**CIB22, NADH dehydrogenase [ubiquinone] 1 beta subcomplex subunit 9 in Arabidopsis thaliana**

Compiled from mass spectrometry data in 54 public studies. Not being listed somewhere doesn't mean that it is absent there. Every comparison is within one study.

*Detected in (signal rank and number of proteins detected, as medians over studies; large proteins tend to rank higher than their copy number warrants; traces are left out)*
• leaf trichomes: rank 80 of 940 (1 study)
• whole plant: rank 1300 of 4600 (5 studies, 520 to 1800)
• leaf: rank 1100 of 2300 (10 studies, middle half 960 to 1200)
• root: rank 1700 of 5700 (6 studies, 680 to 4100)
• mature pollen: rank 1300 of 3700 (1 study)
• embryo: rank 960 of 1900 (1 study)
• seedling: rank 1500 of 4200 (18 studies, middle half 1200 to 2300)
• shoot: rank 1600 of 4400 (5 studies, 900 to 4100)
• seed: rank 1700 of 4400 (2 studies, 710 to 2700)
• cultured cells: rank 1700 of 3500 (3 studies, 1500 to 1700)
• dry seed: rank 1800 of 2800 (1 study)
• rosette: rank 2700 of 4600 (2 studies, 2400 to 3000)

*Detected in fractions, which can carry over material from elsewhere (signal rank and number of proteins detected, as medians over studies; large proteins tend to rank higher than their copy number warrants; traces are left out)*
• pollen, mitochondria: rank 36 of 880 (1 study)
• root, plasma membrane: rank 180 of 4800 (1 study)
• leaf, thylakoid membranes: rank 480 of 2000 (1 study)
• chloroplasts: rank 950 of 3700 (1 study)

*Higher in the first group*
• seeds of Arabidopsis thaliana accession Col-0; imbibed (48 h) vs freshly harvested seeds, polysomal fraction: 3.9× (n=3)
• 6-day-old Arabidopsis thaliana Col-0 seedlings; lincomycin vs untreated, in Col-0: 2× (n=3)

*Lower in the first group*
• whole seedlings of Arabidopsis thaliana Col-0 grown 3 days in the dark; 24 h white light vs 0 h (etiolated): 1.5× (n=3)
• whole seedlings of Arabidopsis thaliana Col-0 grown 3 days in the dark; 48 h white light vs 0 h (etiolated): 1.7× (n=3)
• whole seedlings of Arabidopsis thaliana Col-0 grown 3 days in the dark; 96 h white light vs 0 h (etiolated): 1.6× (n=3)
• 8-day-old dark-grown seedlings of Arabidopsis thaliana; lon1-1 mutant vs wild type Col-0: 1.6× (n=3)

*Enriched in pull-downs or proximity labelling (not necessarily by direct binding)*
• streptavidin pull-downs from 7-day-old Arabidopsis thaliana seedlings expressing TurboID-Venus-ROP6 vs streptavidin pull-downs from 7-day-old Arabidopsis thaliana seedlings expressing TurboID-YFP; TurboID-ROP6 pull-down vs TurboID-YFP alone, both mock-treated: quantified only in ROP6 mock (n=3)